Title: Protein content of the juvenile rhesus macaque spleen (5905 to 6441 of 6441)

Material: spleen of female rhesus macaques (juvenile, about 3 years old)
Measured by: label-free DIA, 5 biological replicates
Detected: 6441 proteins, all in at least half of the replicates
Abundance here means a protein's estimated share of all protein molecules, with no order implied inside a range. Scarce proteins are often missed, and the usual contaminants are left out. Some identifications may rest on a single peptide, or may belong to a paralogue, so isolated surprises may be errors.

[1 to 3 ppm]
A0A1D5Q086 Cap binding complex dependent translation initiation factor
A0A1D5Q0S3 Uncharacterized protein
A0A1D5Q2U4
A0A1D5Q4U7
A0A1D5Q7E3
A0A1D5Q7F5
A0A1D5Q7L0
A0A1D5Q7S9
A0A1D5Q7Z6
A0A1D5Q8Z2
A0A1D5QA04
A0A1D5QAG0
A0A1D5QCF9
A0A1D5QDZ1
A0A1D5QFA0
A0A1D5QFY9
A0A1D5QHF6
A0A1D5QIK9
A0A1D5QIW4
A0A1D5QJY6
A0A1D5QKS0
A0A1D5QKV1
A0A1D5QLW4
A0A1D5QN21
A0A1D5QN59
A0A1D5QNH0
A0A1D5QNK9
A0A1D5QPQ1
A0A1D5QSX5
A0A1D5QVA6
A0A1D5QXS6
A0A1D5QY80
A0A1D5QZ30
A0A1D5R056
A0A1D5R214
A0A1D5R2B2
A0A1D5R561
A0A1D5R5X6
A0A1D5R788
A0A1D5R8P4
A0A1D5RAF8
A0A1D5RAZ4
A0A1D5RE67
A0A1D5RGN3
A0A1D5RIR1
A0A1D5RJ84
A0A1D5RJP1
A0A1D5RJT2
ABCC4 Multidrug resistance-associated protein 4
ABCF3 ATP-binding cassette sub-family F member 3
ABTB3 Ankyrin repeat- and BTB/POZ domain-containing protein 3
ACOX3 Acyl-coenzyme A oxidase
ADCY7 Adenylate cyclase type 7
AFAP1 Actin filament-associated protein 1
AKAP10 A-kinase anchor protein 10, mitochondrial
AKAP11 A-kinase anchoring protein 11
ALG6 Alpha-1,3-glucosyltransferase
ALOX5 Polyunsaturated fatty acid 5-lipoxygenase
ANKRD49 Ankyrin repeat domain-containing protein 49
ANTXR1 Anthrax toxin receptor 1
ANTXR2 Anthrax toxin receptor
AP5B1 AP-5 complex subunit beta-1
AP5M1 AP-5 complex subunit mu-1
AP5Z1 Adaptor related protein complex 5 subunit zeta 1
APOBEC3G DNA dC->dU-editing enzyme APOBEC-3G
ARFRP1 ADP-ribosylation factor-related protein 1
ARID4A AT-rich interactive domain-containing protein 4A
ARID4B AT-rich interactive domain-containing protein 4B
ASCC1 Activating signal cointegrator 1 complex subunit 1
ATP11A Phospholipid-transporting ATPase
ATP11C Phospholipid-transporting ATPase
ATP6AP2 Renin receptor
BAIAP2 BAR/IMD domain-containing adapter protein 2
BCAR1 Breast cancer anti-estrogen resistance protein 1
BCAS3 BCAS3 microtubule associated cell migration factor
BCL3 B-cell lymphoma 3 protein
BCOR BCL6 corepressor
BIRC2 Baculoviral IAP repeat containing 2
BIVM DNA excision repair protein ERCC-5
BLK Tyrosine-protein kinase
BOD1L1 Biorientation of chromosomes in cell division 1 like 1
BORCS6 Uncharacterized protein
C14orf101 Transmembrane protein 260
C20H16orf54 Chromosome 20 C16orf54 homolog
C2CD2L C2CD2 like
C9orf78 Chromosome 9 open reading frame 78
CALCRL Calcitonin gene-related peptide type 1 receptor
CALHM5 Calcium homeostasis modulator family member 5
CAMLG Guided entry of tail-anchored proteins factor
CAMSAP2 Calmodulin regulated spectrin associated protein family member 2
CAP2 Adenylyl cyclase-associated protein
CARD6 Caspase recruitment domain family member 6
CCDC88A Girdin isoform 2
CDC40 Pre-mRNA-processing factor 17
CDK19 cyclin-dependent kinase
CEACAM1 CEA cell adhesion molecule 1
CEP350 Centrosomal protein 350
CEP78 Centrosomal protein of 78 kDa
CHD8 Chromodomain-helicase-DNA-binding protein 8
CHRAC1 Chromatin accessibility complex protein 1
CLCN7 Chloride channel protein
CLK3 dual-specificity kinase
CLTCL1 Clathrin heavy chain
CNNM3 Metal transporter
COA5 Cytochrome c oxidase assembly factor 5
COL6A5 Collagen alpha-5(VI) chain
COL6A6 Collagen type VI alpha 6 chain
COMTD1 Catechol-O-methyltransferase domain containing 1
CORO2A Coronin
COX11 Cytochrome c oxidase assembly protein COX11, mitochondrial
COX20 Cytochrome c oxidase assembly protein COX20, mitochondrial
CPA3 Carboxypeptidase A3
CPTP Ceramide-1-phosphate transfer protein
CRPPA D-ribitol-5-phosphate cytidylyltransferase
CTSW Cathepsin W
CTTNBP2NL CTTNBP2 N-terminal like
CUL9 Cullin 9
CYB5R4 Cytochrome b5 reductase 4
CYP4F11 Cytochrome P450 family 4 subfamily F member 11
DCUN1D3 DCN1-like protein
DCUN1D5 DCN1-like protein
DDX24 ATP-dependent RNA helicase
DDX31 ATP-dependent RNA helicase
DDX55 ATP-dependent RNA helicase
DEGS1 Sphingolipid delta(4)-desaturase DES1
DEPTOR DEP domain-containing mTOR-interacting protein
DERL3 Derlin
DHX38 RNA helicase
DIPK2A Divergent protein kinase domain 2A
DNAJB6 DnaJ heat shock protein family (Hsp40) member B6
DOCK1 Dedicator of cytokinesis 1
DOCK7 Dedicator of cytokinesis 7
DOHH Deoxyhypusine hydroxylase
DPH2 2-(3-amino-3-carboxypropyl)histidine synthase subunit 2
DSTYK Dual serine/threonine and tyrosine protein kinase
DTX2 E3 ubiquitin-protein ligase
EARS2 Nondiscriminating glutamyl-tRNA synthetase EARS2, mitochondrial
EEF2K Eukaryotic elongation factor 2 kinase
EGK_00528 C2H2-type domain-containing protein
EGK_01019 G-protein coupled receptors family 1 profile domain-containing protein
EGK_01038 CTLH domain-containing protein
EGK_02205 MRG-binding protein
EGK_03414 ATFa-associated modulator
EGK_03533 Glucoside xylosyltransferase 1
EGK_03882 Ras association domain-containing protein 3
EGK_03896 Interleukin-1 receptor-associated kinase 3
EGK_04088 Inhibitor of nuclear factor kappa-B kinase-interacting protein
EGK_04223 L-serine deaminase
EGK_04320 Cyclin-dependent kinase 2-associated protein 1
EGK_04409 Origin recognition complex subunit 4
EGK_05431 U3 small nucleolar ribonucleoprotein protein MPP10
EGK_05529 DNA-directed RNA polymerase subunit
EGK_05658 LIM and senescent cell antigen-like-containing domain protein
EGK_06107 Integrator complex subunit 5
EGK_06710 PHD-type domain-containing protein
EGK_06931 SID1 transmembrane family member 2
EGK_07620 BAG family molecular chaperone regulator 1
EGK_09045 ubiquitinyl hydrolase 1
EGK_09518 Metallophosphoesterase 1
EGK_09969 tRNA-dihydrouridine(47) synthase [NAD(P)(+)]
EGK_10683 Hormone-sensitive lipase
EGK_11415 Phosphatidate cytidylyltransferase, mitochondrial
EGK_11500 TATA element modulatory factor 1 TATA binding domain-containing protein
EGK_11506 Kelch repeat and BTB domain-containing protein 8
EGK_12331 Peptidase S1 domain-containing protein
EGK_12693 Proline-rich protein 14
EGK_13433 Protein sidekick-1
EGK_13748 Large ribosomal subunit protein bL32m
EGK_13938 Sterile alpha motif domain-containing protein 9-like
EGK_14339 Amine oxidase
EGK_15804 Ankyrin repeat domain-containing protein 17
EGK_18461 D-glutamate cyclase, mitochondrial
EGK_18505 Serpin domain-containing protein
EGK_18995 Armadillo repeat-containing protein 1
EGK_19156 Ribonucleases P/MRP protein subunit POP1
EGK_19449 Enoyl-CoA hydratase domain-containing protein 3, mitochondrial
EGK_20229 Arylsulfatase D
EIF1B Eukaryotic Translation initiation factor 1B
ELMOD2 ELMO domain containing 2
EMC4 ER membrane protein complex subunit 4
ERAP2 Aminopeptidase
EXT2 1-aminocyclopropane-1-carboxylate synthase-like protein 1
F1D887 Anti-quaternary epitope monoclonal antibody heavy chain
F6Q8F4
F6QIT0
F6QJ72
F6RA20
F6RXM4
F6S099
F6S127
F6SD50
F6SHU4
F6SM94
F6TNZ1
F6TSG9
F6V3F8
F6V6S9
F6X4S5
F6YS32
F7A4L9
F7A560
F7BLJ3
F7BLV9
F7BXC4
F7C956
F7CRC2
F7CUI1
F7D8B2
F7DAV9
F7DIK0
F7F3H5
F7GJT8
F7GRE8
F7GTV9
F7H529
F7H6P7
F7HP86 Zinc finger and BTB domain-containing protein 20
F7HQD5
F7HRG6
FAM114A1 Family with sequence similarity 114 member A1
FAM118A Family with sequence similarity 118 member A
FBH1 F-box DNA helicase 1
FBP1 Fructose-1,6-bisphosphatase 1
FBXO3 F-box only protein 3
FER Tyrosine-protein kinase
FIP1L1 Platelet-derived growth factor receptor alpha
FMO3 Flavin-containing monooxygenase
FNDC3B Fibronectin type III domain-containing protein 3B
FOXO1 Forkhead box protein O1
FOXRED1 FAD-dependent oxidoreductase domain-containing protein 1
FZD7 Frizzled class receptor 7
G7N6X0
G7NJH9
G7NNE5
GADD45GIP1 Large ribosomal subunit protein mL64
GALNT3 Polypeptide N-acetylgalactosaminyltransferase
GAS7 Growth arrest-specific protein 7
GEMIN4 Gem nuclear organelle associated protein 4
GIGYF1 GRB10 interacting GYF protein 1
GNG7 Guanine nucleotide-binding protein subunit gamma
GNL2 Nucleolar GTP-binding protein 2
GPATCH8 G-patch domain containing 8
GRAMD1A GRAM domain containing 1A
GRB10 Growth factor receptor bound protein 10
GTF2E1 General transcription factor IIE subunit 1
GTF3C5 General transcription factor 3C polypeptide 5
GZMA Granzyme A
H9EQB0
HACD4 Very-long-chain (3R)-3-hydroxyacyl-CoA dehydratase
HACL1 2-hydroxyacyl-CoA lyase 1
HECA Hdc homolog, cell cycle regulator
HK2 Hexokinase-2
HPS3 Hermansky-Pudlak syndrome 3 protein homolog
HPS5 Hermansky-Pudlak syndrome 5 protein homolog
IGFBP6 Insulin-like growth factor-binding protein 6
IL1RN Interleukin-1
INPP5F Inositol polyphosphate-5-phosphatase F
INTS4 Integrator complex subunit 4
INTS9 Integrator complex subunit 9
IPO13 Importin-13
IREB2 Iron-responsive element-binding protein 2
ITPKB Kinase
JADE2 Jade family PHD finger 2
KALRN Kalirin
KANSL3 KAT8 regulatory NSL complex subunit 3
KCMF1 E3 ubiquitin-protein ligase KCMF1
KDM2B Lysine-specific demethylase 2B
KIAA0930 KIAA0930
KIAA1671 KIAA1671
KIF3A Kinesin-like protein
KIN DNA/RNA-binding protein KIN17
KLRAQ1 Protein phosphatase 1 regulatory subunit 21
KPTN Kaptin, actin binding protein
KRIT1 Krev interaction trapped protein 1
KRT18 Keratin 18
L2HGDH L-2-hydroxyglutarate dehydrogenase, mitochondrial
LDAH Lipid droplet-associated hydrolase
LENG8 Leukocyte receptor cluster member 8
LIFR Leukemia inhibitory factor receptor
LMBRD1 Lysosomal cobalamin transport escort protein LMBD1
LOC715706 Schlafen family member 13
LOC719831 Sialic acid binding Ig like lectin 9
MAEA E3 ubiquitin-protein transferase MAEA
MAF1 Repressor of RNA polymerase III transcription MAF1
MAK16 Protein MAK16 homolog
MAN1C1 alpha-1,2-Mannosidase
MAP3K11 Mitogen-activated protein kinase kinase kinase
MASP1 Mannan-binding lectin serine protease 1
MB Myoglobin
MCAT Malonyl-CoA-acyl carrier protein transacylase, mitochondrial
ME1 Malic enzyme
MED12 Mediator complex subunit 12
MED29 Mediator of RNA polymerase II transcription subunit 29
MED30 Mediator of RNA polymerase II transcription subunit 30
MED8 Elongation of very long chain fatty acids protein 1
MEIS1 Homeobox protein Meis1
MERTK Tyrosine-protein kinase Mer
METTL13 eEF1A lysine and N-terminal methyltransferase
MMP14 Matrix metalloproteinase-14
MNAT1 CDK-activating kinase assembly factor MAT1
MOXD1 DBH-like monooxygenase protein 1
MPHOSPH8 M-phase phosphoprotein 8
MRFAP1 MORF4 family-associated protein 1
MRPL47 Large ribosomal subunit protein uL29m
MRPS21 28S ribosomal protein S21, mitochondrial
MTHFR Methylenetetrahydrofolate reductase
MVK Mevalonate kinase
MZT1 Mitotic-spindle organizing protein 1
NAA30 N-alpha-acetyltransferase 30
NAA40 N-alpha-acetyltransferase 40
NAIP NLR family apoptosis inhibitory protein
NDNL2 Melanoma-associated antigen G1
NFRKB Nuclear factor related to kappa-B-binding protein
NGDN Neuroguidin
NISCH Nischarin
NLRC3 NLR family CARD domain containing 3
NOC4L Nucleolar complex associated 4 homolog
NOL8 Nucleolar protein 8
NQO2 Ribosyldihydronicotinamide dehydrogenase [quinone]
NRCAM Neuronal cell adhesion molecule
NTHL1 Endonuclease III-like protein 1
NUDT8 Nucleoside diphosphate-linked moiety X motif 8, mitochondrial
ORC2 Origin recognition complex subunit 2
ORMDL3 ORMDL sphingolipid biosynthesis regulator 3
PARS2 Probable proline--tRNA ligase, mitochondrial
PC Pyruvate carboxylase
PCDH7 Protocadherin 7
PCNT Pericentrin
PCOLCE Procollagen C-endopeptidase enhancer 1
PDCD11 Protein RRP5 homolog
PDZD11 PDZ domain-containing protein 11
PDZD8 PDZ domain-containing protein 8
PHKA1 Phosphorylase b kinase regulatory subunit
PHLDB1 Pleckstrin homology-like domain family B member 1
PIGN GPI ethanolamine phosphate transferase 1
PIK3CB Phosphatidylinositol 4,5-bisphosphate 3-kinase catalytic subunit beta isoform
PLEKHM2 Pleckstrin homology domain-containing family M member 2
PLXNC1 Plexin C1
PNKD Probable thioesterase PNKD
POLB DNA polymerase
POLG2 DNA polymerase subunit gamma-2
PPIC Peptidyl-prolyl cis-trans isomerase
PPM1E Protein phosphatase 1E
PRR12 Proline rich 12
PUS7 Pseudouridylate synthase 7 homolog
PWWP3A PWWP domain containing 3A, DNA repair factor
PXDN Peroxidasin
RALGAPA1 Ral GTPase activating protein catalytic subunit alpha 1
RASAL2 RAS protein activator like 2
RB1CC1 RB1-inducible coiled-coil protein 1
RBM28 RNA-binding protein 28
RBM45 RNA-binding protein 45
RECQL5 ATP-dependent DNA helicase
RELCH RAB11-binding protein RELCH
RFXAP Regulatory factor X-associated protein
RGN Regucalcin
RGS18 Regulator of G protein signaling 18
RILPL1 RILP-like protein 1
RPF2 Ribosome production factor 2 homolog
RPS19BP1 Active regulator of SIRT1
RRM2 Ribonucleoside-diphosphate reductase subunit M2
RRP15 RRP15-like protein
SCARF1 Scavenger receptor class F member 1
SCYL2 SCY1-like protein 2
SCYL3 Protein-associating with the carboxyl-terminal domain of ezrin
SDC4 Syndecan
SERAC1 Protein SERAC1
SETX Probable helicase senataxin
SFSWAP Splicing factor SWAP
SH2D3C SH2 domain-containing protein 3C isoform a
SH3D19 SH3 domain-containing protein 19
SHROOM3 Shroom family member 3
SIPA1L1 Signal induced proliferation associated 1 like 1
SIRT3 Sirtuin 3
SLC16A1 Monocarboxylate transporter 1
SLC16A3 Solute carrier family 16 member 3
SLC25A35 Solute carrier family 25 member 35
SLC26A2 Sulfate transporter
SLC35B3 Adenosine 3'-phospho 5'-phosphosulfate transporter 2
SLC39A14 Metal cation symporter ZIP14
SMAD3 Mothers against decapentaplegic homolog
SNX13 Sorting nexin 13
SNX20 Sorting nexin 20
SP1 Sp1 transcription factor
SPC24 Kinetochore protein Spc24
STAP1 Signal transducing adaptor family member 1
STK11IP Serine/threonine-protein kinase 11-interacting protein
STK25 non-specific serine/threonine protein kinase
STX18 Syntaxin-18
SUGP1 SURP and G-patch domain-containing protein 1
SYDE1 Rho GTPase-activating protein SYDE1
TAF10 Transcription initiation factor TFIID subunit 10
TAF11 TATA-box binding protein associated factor 11
TAF4 TATA-box binding protein associated factor 4
TARBP1 tRNA (guanosine(18)-2'-O)-methyltransferase TARBP1
TBC1D23 TBC1 domain family member 23
TBCEL Tubulin-specific chaperone cofactor E-like protein
TBL1X Transducin beta like 1 X-linked
TBP TATA-box binding protein
TDRD3 Tudor domain-containing protein 3
TDRD7 Tudor domain-containing protein 7
TGS1 Trimethylguanosine synthase
TIMP3 Metalloproteinase inhibitor 3
TMCC3 Transmembrane and coiled-coil domain family 3
TMSB15B Thymosin beta
TMTC3 Protein O-mannosyl-transferase TMTC3
TNFAIP3 Tumor necrosis factor alpha-induced protein 3
TNIP1 TNFAIP3-interacting protein 1
TNIP2 TNFAIP3-interacting protein 2
TNRC18 Trinucleotide repeat containing 18
TOR3A Torsin-3A
TP53I3 Quinone oxidoreductase PIG3 isoform 1
TRAPPC14 Trafficking protein particle complex subunit 14
TSPAN15 Tetraspanin
TTC39B Tetratricopeptide repeat protein 39B
TTPAL Alpha-tocopherol transfer protein-like
TUBGCP4 Gamma-tubulin complex component
TXNL4A Thioredoxin-like protein
UBASH3A Ubiquitin-associated and SH3 domain-containing protein A
ULK3 Serine/threonine-protein kinase ULK3
UROS Uroporphyrinogen-III synthase
USP28 Ubiquitin carboxyl-terminal hydrolase 28
UTP20 UTP20 small subunit processome component
UTP23 rRNA-processing protein UTP23 homolog
VCPKMT Protein N-lysine methyltransferase METTL21D
WDFY3 WD repeat and FYVE domain-containing protein 3
WDR11 WD repeat-containing protein 11
ZBED1 Zinc finger BED domain-containing protein 1
ZER1 Protein zer-1 homolog
ZFP3 ZFP3 zinc finger protein
ZFP62 ZFP62 zinc finger protein
ZGPAT Zinc finger CCCH-type with G patch domain-containing protein
ZGRF1 5'-3' DNA helicase ZGRF1
ZMYND8 Protein kinase C-binding protein 1 isoform b
ZNF24 Zinc finger protein 24
ZNF280C Zinc finger protein 280C
ZNF592 Zinc finger protein 592
ZNF618 Zinc finger protein 618
ZNF622 Cytoplasmic 60S subunit biogenesis factor ZNF622
ZNFX1 NFX1-type zinc finger-containing protein 1

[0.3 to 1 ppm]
A0A1D5Q4T1
A0A1D5Q5Y3
A0A1D5Q693
A0A1D5QA91
A0A1D5QGE3
A0A1D5QMD8
A0A1D5QRF5
A0A1D5QUQ3
A0A1D5R017
A0A1D5R5K8
A0A1D5RFY4
A0A1D5RG29
A0A346NV72 Bone marrow stromal antigen 2
ADIPOQ Adiponectin, C1Q and collagen domain containing
AHDC1 AT-hook DNA binding motif containing 1
AHR Aryl hydrocarbon receptor
ANKRD27 Ankyrin repeat domain-containing protein 27
APBB1 Amyloid beta protein binding family B member 1
ATG2B Autophagy related 2B
B4GALT7 Beta-1,4-galactosyltransferase
BRD9 Bromodomain-containing protein 9
CCR1 C-C motif chemokine receptor 1
CDK13 Cyclin dependent kinase 13
CNTLN Centlein
CNTROB Centrobin, centriole duplication and spindle assembly protein
COL16A1 Collagen alpha-1(XVI) chain
CYB5R2 NADH-cytochrome b5 reductase
DICER1 Endoribonuclease Dicer
EBI3 Interleukin-27 subunit beta
EGK_01827 Sushi domain-containing protein
EGK_04196 Acyl-CoA dehydrogenase family member 10
EGK_05773 Vitamin K-dependent protein C
EGK_10857 L-fucose dehydrogenase
EGK_11361 Poly [ADP-ribose] polymerase
EGK_15358 SAM domain-containing protein
EGK_15697 Ovarian zinc finger protein
EGK_19801 RUN and FYVE domain-containing protein 2
EGK_21334 CF120 protein
EMC8 ER membrane protein complex subunit 8
ENTPD3 Ectonucleoside triphosphate diphosphohydrolase 3
EPC1 Enhancer of polycomb homolog
ERCC1 DNA excision repair protein ERCC-1
F6SN44
F6SSR9
F6ZXV6
F7AP85
F7CSD2
F7F0T6
F7F3T0
F7FGM9
FCMR Fc mu receptor
FHIP1B FHF complex subunit HOOK-interacting protein 1B
FRY FRY microtubule binding protein
GEMIN8 Gem nuclear organelle associated protein 8
GIMAP1 GTPase, IMAP family member 1
GLT8D1 Glycosyltransferase 8 domain-containing protein 1
GNPAT Dihydroxyacetone phosphate acyltransferase
ITPRID2 ITPR interacting domain containing 2
LARP4 La ribonucleoprotein 4
LOC701034 Zinc finger protein 780A
LRIF1 Ligand dependent nuclear receptor interacting factor 1
MFSD6 Major facilitator superfamily domain-containing protein 6
MMRN2 Multimerin-2
MRPS14 28S ribosomal protein S14, mitochondrial
MT1E Metallothionein
NCAPG Non-SMC condensin I complex subunit G
NDOR1 NADPH-dependent diflavin oxidoreductase 1
NDUFC1 NADH dehydrogenase [ubiquinone] 1 subunit C1, mitochondrial
NSD3 Histone-lysine N-methyltransferase NSD3
ORC3 Origin recognition complex subunit 3
PLEKHM1 Pleckstrin homology domain-containing family M member 1
PPP1R16B Protein phosphatase 1 regulatory inhibitor subunit 16B
PRORP Mitochondrial ribonuclease P catalytic subunit
RIN1 Ras and Rab interactor 1
RNF34 E3 ubiquitin-protein ligase RNF34
RP9 Retinitis pigmentosa 9 protein
RTF2 Replication termination factor 2
SERPINA6 Corticosteroid-binding globulin
SIKE1 Suppressor of IKBKE 1
SLC30A5 Zinc transporter
SLC5A6 Sodium-dependent multivitamin transporter
SMG5 Nonsense-mediated mRNA decay factor
SPECC1 Sperm antigen with calponin homology and coiled-coil domains 1
STK16 Serine/threonine-protein kinase 16
THSD4 Thrombospondin type-1 domain-containing protein 4
TRIO non-specific serine/threonine protein kinase
TRUB1 Pseudouridylate synthase TRUB1
TTC28 Tetratricopeptide repeat protein 28
TTYH3 Protein tweety homolog
TUBGCP5 Gamma-tubulin complex component
VARS2 Valine--tRNA ligase, mitochondrial
WDR76 WD repeat-containing protein 76

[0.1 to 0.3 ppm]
A0A1D5QYV7
ACSM3 medium-chain acyl-CoA ligase
AKT3 non-specific serine/threonine protein kinase
LRRK1 Leucine-rich repeat serine/threonine-protein kinase 1
RAPGEF5 Rap guanine nucleotide exchange factor 5